**sucg-1, Succinate--CoA ligase [GDP-forming] subunit beta, mitochondrial in Caenorhabditis elegans**

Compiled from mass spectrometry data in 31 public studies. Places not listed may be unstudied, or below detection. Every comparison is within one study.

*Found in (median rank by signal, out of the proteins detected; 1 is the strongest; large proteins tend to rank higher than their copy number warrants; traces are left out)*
• dauer larva [no. 89 of 3100 (1 study)]
• larva [no. 150 of 3300 (1 study)]
• gonad [no. 340 of 2500 (1 study)]
• whole animal [no. 520 of 4700 (4 studies, 390 to 770)]
• young adult [no. 540 of 4900 (3 studies, 490 to 820)]
• gravid adult [no. 530 of 3400 (1 study)]
• whole body [no. 690 of 5100 (8 studies, middle half 590 to 760)]
• whole organism [no. 650 of 4100 (6 studies, 400 to 720)]
• germline [no. 300 of 720 (1 study)]
• L4 larva [no. 720 of 3800 (2 studies, 670 to 770)]
• adult worm [no. 710 of 2100 (1 study)]
• intestine [no. 730 of 2100 (1 study)]
• embryo [no. 740 of 1900 (1 study)]
• whole worm [no. 710 of 1400 (1 study)]

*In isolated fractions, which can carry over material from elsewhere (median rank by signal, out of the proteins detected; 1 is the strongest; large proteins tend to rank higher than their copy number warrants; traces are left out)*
• whole animal, insoluble fraction [no. 700 of 3900 (1 study)]
• whole-animal lysate, soluble fraction [no. 720 of 4000 (1 study)]
• whole-animal lysate, insoluble fraction [no. 650 of 2700 (1 study)]

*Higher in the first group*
• single whole adult Caenorhabditis elegans worms; adult day 10 vs adult day 5: 1.6× (n=10)

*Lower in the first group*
• single whole adult Caenorhabditis elegans worms; adult day 5 vs adult day 1: 1.6× (n=11)
• insoluble protein aggregates from Caenorhabditis elegans; day 6 vs day 0, wild type: 2.8× (n=3)
• whole adult C. elegans worms; day 15 vs day 1 of adulthood, wild type: 1.6× (n=4)

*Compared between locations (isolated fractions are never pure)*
• Caenorhabditis elegans; gonad vs intestine, single-worm tissue: 2.2× higher (n=6)
• Caenorhabditis elegans; gonad vs intestine, tissue pooled from five worms: 1.8× higher (n=4)